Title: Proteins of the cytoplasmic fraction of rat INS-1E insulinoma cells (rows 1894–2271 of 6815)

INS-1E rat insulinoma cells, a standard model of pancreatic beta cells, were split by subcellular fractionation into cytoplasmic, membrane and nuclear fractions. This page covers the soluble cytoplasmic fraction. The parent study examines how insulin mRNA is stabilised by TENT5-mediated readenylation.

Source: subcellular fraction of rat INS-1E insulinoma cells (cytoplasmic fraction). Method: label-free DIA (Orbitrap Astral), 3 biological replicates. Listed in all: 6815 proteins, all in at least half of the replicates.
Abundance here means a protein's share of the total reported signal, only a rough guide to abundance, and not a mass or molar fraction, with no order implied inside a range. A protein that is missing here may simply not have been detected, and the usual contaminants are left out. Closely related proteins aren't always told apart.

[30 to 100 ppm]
• Aamdc – Mth938 domain-containing protein
• Abcf2 – ATP binding cassette subfamily F member 2
• Accs – 1-aminocyclopropane-1-carboxylate synthase-like
• Ado – 2-aminoethanethiol dioxygenase
• Ago2 – Protein argonaute-2
• Aktip – AKT-interacting protein
• Aldh1a1 – Aldehyde dehydrogenase 1A1
• Anapc1 – Anaphase promoting complex subunit 1
• Anapc2 – Anaphase-promoting complex subunit 2
• Anapc5 – Anaphase-promoting complex subunit 5
• Ankrd13d – Ankyrin repeat domain 13D
• Ankrd50 – Ankyrin repeat domain containing 50
• Anks1a – Ankyrin repeat and SAM domain-containing protein 1A
• Ap1m2 – AP-1 complex subunit mu-2
• Apaf1 – Apoptotic protease-activating factor 1
• Arf6 – ADP-ribosylation factor 6
• Arfgef3 – ARFGEF family member 3
• Arhgap17 – Rho GTPase-activating protein 17
• Arhgef18 – Rho/Rac guanine nucleotide exchange factor 18
• Armc8 – Armadillo repeat-containing protein 8
• Armt1 – Damage-control phosphatase ARMT1
• Asap2 – ArfGAP with SH3 domain, ankyrin repeat and PH domain 2
• Asmtl – Acetylserotonin O-methyltransferase-like
• Aspscr1 – ASPSCR1 tether for SLC2A4, UBX domain containing
• Atm – Serine-protein kinase ATM
• Avl9 – AVL9 cell migration associated
• Babam1 – BRISC and BRCA1-A complex member 1
• Banf1 – Barrier-to-autointegration factor
• Bbs1 – Bardet-Biedl syndrome 1
• Bcas3 – BCAS3 microtubule associated cell migration factor
• Bex1 – Protein BEX1-like
• Bles03 – UPF0696 protein C11orf68 homolog
• Bpgm – Phosphoglycerate mutase
• Brk1 – Protein BRICK1
• Brsk2 – BR serine/threonine kinase 2
• C2cd5 – C2 calcium-dependent domain containing 5
• Camkk1 – Calcium/calmodulin-dependent protein kinase kinase 1
• Camsap1 – Calmodulin-regulated spectrin-associated protein 1
• Camsap3 – Calmodulin regulated spectrin-associated protein family, member 3
• Ccdc186 – Ccdc186
• Ccdc25 – Coiled-coil domain-containing protein 25
• Ccdc43 – Coiled-coil domain-containing protein 43
• Ccdc91 – Coiled-coil domain-containing protein 91
• Cdc34 – Cell division cycle 34, ubiqiutin conjugating enzyme
• Cdk18 – Cyclin-dependent kinase 18
• Cfdp1 – Craniofacial development protein 1
• Chka – Choline kinase alpha
• Chmp2b – Charged multivesicular body protein 2B
• Chuk – Inhibitor of nuclear factor kappa-B kinase subunit alpha
• Ciao1 – Probable cytosolic iron-sulfur protein assembly protein CIAO1
• Cip2a – Cellular inhibitor of PP2A
• Clint1 – Clathrin interactor 1
• Clta – Clathrin light chain A
• Clvs1 – Clavesin-1
• Cmip – C-Maf-inducing protein
• Cmpk2 – Cytidine/uridine monophosphate kinase 2
• Cog2 – Conserved oligomeric Golgi complex subunit 2
• Cog6 – Conserved oligomeric Golgi complex subunit 6
• Copa – Coatomer subunit alpha
• Csnk1d – Casein kinase I isoform delta
• Ctif – Cap binding complex dependent translation initiation factor
• Ctnna1 – Catenin alpha-1
• Cttnbp2nl – CTTNBP2 N-terminal like
• Cuta – Protein CutA
• Cyth2 – Cytohesin-2
• Dap – Death-associated protein 1
• Dcp1a – 5'-(N(7)-methylguanosine 5'-triphospho)-[mRNA] hydrolase
• Ddx41 – RNA helicase
• Dennd5a – DENN domain-containing protein 5A
• Dhps – Deoxyhypusine synthase
• Dhrs7 – Dehydrogenase/reductase 7
• Dhx29 – ATP-dependent RNA helicase DHX29
• Dhx58 – RNA helicase
• Dip2a – Disco-interacting protein 2 homolog A
• Dnaaf5 – Dynein, axonemal, assembly factor 5
• Dnajb1 – DnaJ heat shock protein family (Hsp40) member B1
• Dnajb6 – DnaJ homolog subfamily B member 6
• Dnmbp – Dynamin-binding protein
• Dock11 – Dedicator of cytokinesis 11
• Dph2 – 2-(3-amino-3-carboxypropyl)histidine synthase subunit 2
• Drg1 – Developmentally-regulated GTP-binding protein 1
• Dstyk – Dual serine/threonine and tyrosine protein kinase
• Dus3l – tRNA-dihydrouridine(47) synthase [NAD(P)(+)]-like
• Edc4 – Enhancer of mRNA-decapping protein 4
• Ehd3 – EH domain-containing protein 3
• Eif2ak2 – Interferon-induced, double-stranded RNA-activated protein kinase
• Eif4g2 – Eukaryotic translation initiation factor 4 gamma 2
• ENSRNOG00000062438 – Importin N-terminal domain-containing protein
• Eps15l1 – Epidermal growth factor receptor substrate 15-like 1
• Erp29 – Endoplasmic reticulum resident protein 29
• Exoc8 – Exocyst complex component 8
• Fadd – FAS-associated death domain protein
• Fam114a1 – Family with sequence similarity 114, member A1
• Fam118b – Protein FAM118B
• Fam135b – Family with sequence similarity 135, member B
• Fam98a – Protein FAM98A
• Fam98c – Family with sequence similarity 98, member C
• Fbxl17 – F-box and leucine-rich repeat protein 17
• Fmnl3 – Formin-like 3
• Fn3krp – protein-ribulosamine 3-kinase
• Fnbp1 – Formin-binding protein 1
• Fubp1 – Far upstream element-binding protein 1
• Gabpa – GA-binding protein alpha chain
• Gbp7 – Guanylate binding protein 7
• Gcc1 – GRIP and coiled-coil domain-containing protein 1
• Gdpgp1 – GDP-D-glucose phosphorylase 1
• Git2 – ARF GTPase-activating protein GIT2
• Glo1 – Lactoylglutathione lyase
• Gnb2 – Guanine nucleotide-binding protein G(I)/G(S)/G(T) subunit beta-2
• Gtf2f1 – General transcription factor IIF subunit 1
• Gtf3c5 – General transcription factor 3C polypeptide 5
• H3f3a-ps3 – H3.3 histone A, pseudogene 3
• Hdac3 – Histone deacetylase 3
• Hdac5 – Histone deacetylase
• Hddc2 – 5'-deoxynucleotidase HDDC2
• Hexd – Hexosaminidase D
• Hid1 – HID1 domain containing
• Hif1an – Hypoxia inducible factor 1 subunit alpha inhibitor
• Hmgn1 – High-mobility group nucleosome binding domain 1
• Hnrnpll – Heterogeneous nuclear ribonucleoprotein L-like
• Hook1 – Hook microtubule-tethering protein 1
• Hsf1 – Heat shock transcription factor 1
• Hspa1l – Heat shock 70 kDa protein 1-like
• Hspe1 – 10 kDa heat shock protein, mitochondrial
• Htt – Huntingtin
• Hypk – Huntingtin interacting protein K
• Ift122 – Intraflagellar transport protein 122 homolog
• Ilf2 – Interleukin enhancer-binding factor 2
• Inpp4a – Inositol polyphosphate-4-phosphatase type I A
• Jmy – Junction mediating and regulatory protein, p53 cofactor
• Jpt2 – Jupiter microtubule associated homolog 2
• Kdm1a – Lysine-specific histone demethylase 1A
• Kif11 – Kinesin-like protein KIF11
• Kif2c – Kinesin-like protein
• Kntc1 – Kinetochore associated 1
• Lig1 – DNA ligase
• Lin7c – Protein lin-7 homolog C
• Lrrfip1 – LRR binding FLII interacting protein 1
• Lsm14b – LSM family member 14B
• Lsm3 – U6 snRNA-associated Sm-like protein LSm3
• Ltbp1 – Tetratricopeptide repeat protein 27
• Ltn1 – E3 ubiquitin-protein ligase listerin
• Ltv1 – Protein LTV1 homolog
• Luc7l2 – RNA-binding protein Luc7-like
• Lztfl1 – Leucine zipper transcription factor-like protein 1
• Map3k4 – Mitogen-activated protein kinase kinase kinase 4
• Map3k7 – Mitogen-activated protein kinase kinase kinase 7
• Mast1 – Microtubule-associated serine/threonine-protein kinase 1
• Mcrip1 – Mapk-regulated corepressor-interacting protein 1
• Mettl2 – tRNA N(3)-cytidine methyltransferase
• Mib1 – E3 ubiquitin-protein ligase MIB1
• Mical1 – [F-actin]-monooxygenase MICAL1
• Mif4gd – MIF4G domain-containing protein
• Mnx1 – Motor neuron and pancreas homeobox 1
• Msra – Mitochondrial peptide methionine sulfoxide reductase
• Mtmr2 – Phosphatidylinositol-3,5-bisphosphate 3-phosphatase MTMR2
• Mtmr3 – Phosphatidylinositol-3,5-bisphosphate 3-phosphatase MTMR3
• Myo10 – Unconventional myosin-X
• Myo1d – Unconventional myosin-Id
• Myo7b – Unconventional myosin-VIIb
• Myo9b – Myosin IXb
• Naa20 – N-alpha-acetyltransferase 20
• Naa30 – N-alpha-acetyltransferase 30
• Nck1 – Cytoplasmic protein
• Nck2 – Cytoplasmic protein
• Nek7 – Serine/threonine-protein kinase Nek7
• Nle1 – Notchless protein homolog 1
• Nlk – Serine/threonine-protein kinase NLK
• Nqo1 – NAD(P)H dehydrogenase [quinone] 1
• Nt5c – 5', 3'-nucleotidase, cytosolic
• Ntmt1 – N-terminal Xaa-Pro-Lys N-methyltransferase 1
• Nudt4 – Diphosphoinositol polyphosphate phosphohydrolase 2
• Nup205 – Nucleoporin 205
• Nup43 – LOC683983 protein
• Nup88 – Nuclear pore complex protein Nup88
• Nxn – Nucleoredoxin
• Papolg – polynucleotide adenylyltransferase
• Parg – Poly(ADP-ribose) glycohydrolase
• Parp3 – Poly [ADP-ribose] polymerase
• Parva – Alpha-parvin
• Pdcd4 – Programmed cell death protein 4
• Pde4dip – Phosphodiesterase 4D interacting protein
• Pggt1b – Geranylgeranyl transferase type-1 subunit beta
• Pgm2l1 – Phosphoglucomutase 2-like 1
• Pgm5 – Phosphoglucomutase 5
• Phf5a – PHD finger-like domain-containing protein 5A
• Phka2 – Phosphorylase b kinase regulatory subunit
• Pik3ap1 – Phosphoinositide-3-kinase adaptor protein 1
• Pitpnc1 – Phosphatidylinositol transfer protein, cytoplasmic 1
• Pitpnm1 – Membrane-associated phosphatidylinositol transfer protein 1
• Plcb1 – 1-phosphatidylinositol 4,5-bisphosphate phosphodiesterase beta-1
• Plcb3 – 1-phosphatidylinositol 4,5-bisphosphate phosphodiesterase
• Pno1 – RNA-binding protein PNO1
• Pnpo – Pyridoxine-5'-phosphate oxidase
• Pold3 – DNA polymerase delta subunit 3
• Polr2a – DNA-directed RNA polymerase subunit
• Polr2e – DNA-directed RNA polymerases I, II, and III subunit RPABC1
• Polr3c – DNA-directed RNA polymerase III subunit RPC3
• Ppfia1 – PTPRF interacting protein alpha 1
• Ppil1 – Peptidyl-prolyl cis-trans isomerase
• Ppp2r5a – Serine/threonine-protein phosphatase 2A 56 kDa regulatory subunit
• Prkaa1 – 5'-AMP-activated protein kinase catalytic subunit alpha-1
• Prkci – Protein kinase C iota type
• Prps1 – Ribose-phosphate pyrophosphokinase 1
• Ptgr2 – Prostaglandin reductase 2
• Ptk2b – Protein-tyrosine kinase 2-beta
• Ptpn2 – Tyrosine-protein phosphatase non-receptor type
• Puf60 – Poly(U)-binding-splicing factor PUF60
• Pygl – Glycogen phosphorylase, liver form
• Rab18 – Ras-related protein Rab-18
• Rab35 – Ras-related protein Rab-35
• Rab3b – Ras-related protein Rab-3B
• Rab3d – GTP-binding protein Rab-3D
• Rabep1 – Rab GTPase-binding effector protein 1
• Rabep2 – Rab GTPase-binding effector protein 2
• Rabepk – Rab9 effector protein with kelch motifs
• Ralgapb – Ral GTPase activating protein non-catalytic subunit beta
• Ranbp9 – RAN binding protein 9
• Rbm12 – RNA-binding protein 12
• Relch – RAB11-binding protein RELCH
• Rhoc – Ras homolog family member C
• Ric8a – Chaperone Ric-8A
• Rig1 – RNA helicase
• Rilpl1 – RILP-like protein 1
• Rin2 – Ras and Rab interactor 2
• Ripk1 – Receptor-interacting serine/threonine-protein kinase 1
• Rnf14 – E3 ubiquitin-protein ligase RNF14
• Rpl37 – Large ribosomal subunit protein eL37
• Rps6kb1 – Ribosomal protein S6 kinase beta-1
• RragB – Ras-related GTP-binding protein B
• Rtkn – Rhotekin
• Sar1b – Small COPII coat GTPase SAR1B
• Sbno1 – Protein strawberry notch homolog 1
• Scfd1 – Sec1 family domain-containing protein 1
• Scrn1 – Secernin-1
• Scrn3 – Secernin 3
• Seh1l – Nucleoporin SEH1
• Serinc3 – Serine incorporator 3
• Sesn2 – Sestrin 2
• Sestd1 – SEC14 domain and spectrin repeat-containing protein 1
• Setd3 – Actin-histidine N-methyltransferase
• Setd7 – Histone-lysine N-methyltransferase SETD7
• Sf3b2 – Splicing factor 3b, subunit 2
• Sf3b3 – Splicing factor 3B subunit 3
• Sf3b4 – Splicing factor 3B subunit 4
• Sgip1 – SH3-containing GRB2-like protein 3-interacting protein 1
• Shoc2 – Leucine-rich repeat protein SHOC-2
• Sirt2 – NAD-dependent protein deacetylase
• Snapin – SNARE-associated protein Snapin
• Snrpf – Small nuclear ribonucleoprotein F
• Snu13 – NHP2-like protein 1
• Snx15 – Sorting nexin-15
• Snx30 – Sorting nexin-30
• Snx32 – Sorting nexin
• Snx9 – Sorting nexin 9
• Sorbs2 – Sorbin and SH3 domain containing 2
• Sos2 – SOS Ras/Rho guanine nucleotide exchange factor 2
• Spart – Spartin
• Srp54 – Signal recognition particle subunit SRP54
• Stam – Signal transducing adaptor molecule
• Stard4 – StAR-related lipid transfer protein 4
• Stk4 – non-specific serine/threonine protein kinase
• Stn1 – CST complex subunit STN1
• Sumo1 – Small ubiquitin-related modifier 1
• Supt5h – Transcription elongation factor SPT5
• Syp – Synaptophysin
• Tab1 – TGF-beta activated kinase 1/MAP3K7 binding protein 1
• Tacc3 – Transforming, acidic coiled-coil containing protein 3
• Tbc1d17 – TBC1 domain family, member 17
• Tbc1d24 – TBC1 domain family member 24
• Tbc1d8 – TBC1 domain family, member 8
• Tbc1d9b – TBC1 domain family member 9B
• Tbcel – Tubulin-specific chaperone cofactor E-like protein
• Tbl1x – TBL1X/Y related 1
• Tdg – G/T mismatch-specific thymine DNA glycosylase
• Thnsl2 – Threonine synthase-like 2
• Tjap1 – Tight junction associated protein 1
• Tmem102 – Transmembrane protein 102
• Tom1l2 – Target of myb1 like 2 membrane trafficking protein
• Tpd52l1 – TPD52 like 1
• Tppp – Tubulin polymerization-promoting protein
• Tppp3 – Tubulin polymerization-promoting protein family member 3
• Trappc10 – Trafficking protein particle complex subunit 10
• Trappc11 – Trafficking protein particle complex subunit 11
• Trappc2l – Trafficking protein particle complex subunit 2-like protein
• Trappc8 – Trafficking protein particle complex subunit 8
• Trmt6 – tRNA (adenine(58)-N(1))-methyltransferase non-catalytic subunit TRM6
• Tubgcp4 – Gamma-tubulin complex component
• Tuft1 – Tuftelin 1
• Txnl4a – N-terminal amino-acid N(alpha)-acetyltransferase NatA
• Ube2b – Ubiquitin-conjugating enzyme E2 B
• Ube2d2 – Ubiquitin-conjugating enzyme E2 D2
• Ubr2 – E3 ubiquitin-protein ligase
• Unc119b – Malectin
• Usp24 – ubiquitinyl hydrolase 1
• Usp34 – ubiquitinyl hydrolase 1
• Vav2 – Vav guanine nucleotide exchange factor 2
• Vipas39 – Spermatogenesis-defective protein 39 homolog
• Vps33b – Vacuolar protein sorting-associated protein 33B
• Vps4a – Vacuolar protein sorting-associated protein 4A
• Wdfy3 – WD repeat and FYVE domain-containing protein 3
• Wdr26 – WD repeat-containing protein 26
• Wdr54 – WD repeat domain 54
• Wdr91 – WD repeat-containing protein 91
• Wipi2 – WD repeat domain phosphoinositide-interacting protein 2
• Wwc3 – WWC family member 3
• Xrcc6 – X-ray repair cross complementing 6
• Yrdc – Threonylcarbamoyl-AMP synthase
• Ythdf3 – YTH domain-containing family protein
• Zfand6 – AN1-type zinc finger protein 6
• Zfp622 – Cytoplasmic 60S subunit biogenesis factor ZNF622
• Zfyve9 – Zinc finger FYVE domain-containing protein
• Znf672 – Zinc finger protein 672
• Zyg11b – Zyg-11 family member B, cell cycle regulator

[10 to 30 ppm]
• Adissp – Adipose-secreted signaling protein
• Aftph – Aftiphilin
• Apip – Methylthioribulose-1-phosphate dehydratase
• Arhgap18 – Rho GTPase-activating protein 18
• Arhgap5 – Rho GTPase-activating protein 5
• Arih1 – RBR-type E3 ubiquitin transferase
• Arl8b – ADP-ribosylation factor-like protein 8B
• Carmil1 – Capping protein regulator and myosin 1 linker 1
• Cdc37l1 – Hsp90 co-chaperone Cdc37-like 1
• Cdk2 – Cyclin-dependent kinase 2
• Cog7 – Conserved oligomeric Golgi complex subunit 7
• Dcaf11 – DDB1- and CUL4-associated factor 11
• Dlg2 – Discs large MAGUK scaffold protein 2
• Dohh – Deoxyhypusine hydroxylase
• Dus2 – tRNA-dihydrouridine(20) synthase
• Dvl3 – Dishevelled segment polarity protein 3
• Ecd – Ecdysoneless cell cycle regulator
• ENSRNOG00000064328 – Large ribosomal subunit protein eL21
• Exoc6 – Exocyst complex component
• Fblim1 – Filamin binding LIM protein 1
• Fbxl16 – F-box/LRR-repeat protein 16
• Fbxo21 – F-box protein 21
• Fhip1b – FHF complex subunit HOOK-interacting protein 1B
• Fubp3 – Far upstream element binding protein 3
• Gtf2e2 – Transcription initiation factor IIE subunit beta
• Ift25 – Intraflagellar transport protein 25 homolog
• Kti12 – Protein KTI12 homolog
• Lgals2 – Galectin-2
• Llgl2 – LLGL scribble cell polarity complex component 2
• Luc7l1 – LUC7-like
• Map2k7 – Dual specificity mitogen-activated protein kinase kinase 7
• Mark3 – MAP/microtubule affinity-regulating kinase 3
• Mettl16 – U6 small nuclear RNA (adenine-(43)-N(6))-methyltransferase
• Msh2 – DNA mismatch repair protein
• Mtr – Methionine synthase
• Nanp – N-acylneuraminate-9-phosphatase
• Oscp1 – Protein OSCP1
• Paxx – PAXX, non-homologous end joining factor
• Pctp – Phosphatidylcholine transfer protein
• Pdcd2 – Programmed cell death protein 2
• Phactr1 – Phosphatase and actin regulator
• Pola2 – DNA polymerase alpha subunit B
• Ppp2r1b – Serine/threonine-protein phosphatase 2A 65 kDa regulatory subunit A beta isoform
• Ppp3cb – Serine/threonine-protein phosphatase 2B catalytic subunit beta isoform
• Ppp3r1 – Calcineurin subunit B type 1
• Prkab1 – 5'-AMP-activated protein kinase subunit beta-1
• Prpf31 – U4/U6 small nuclear ribonucleoprotein Prp31
• Rab3c – Ras-related protein Rab-3C
• Rab3gap1 – Rab3 GTPase-activating protein catalytic subunit
• Rai14 – Ankycorbin
• Sf3a2 – Splicing factor 3A subunit 2
• Shroom2 – Shroom family member 2
• Sirt5 – NAD-dependent protein deacylase sirtuin-5, mitochondrial
• Smyd5 – Protein-lysine N-trimethyltransferase SMYD5
• Stk10 – non-specific serine/threonine protein kinase
• Tacc2 – Transforming, acidic coiled-coil containing protein 2
• Tfrc – Transferrin receptor protein 1
• Trim21 – E3 ubiquitin-protein ligase TRIM21
• Trmt1 – tRNA (guanine(26)-N(2))-dimethyltransferase
• Txlna – Taxilin alpha
• Uap1 – UDP-N-acetylglucosamine pyrophosphorylase 1
• Ube2q1 – E2 ubiquitin-conjugating enzyme
• Vhl – von Hippel-Lindau disease tumor suppressor
• Ybx3 – Y-box-binding protein 3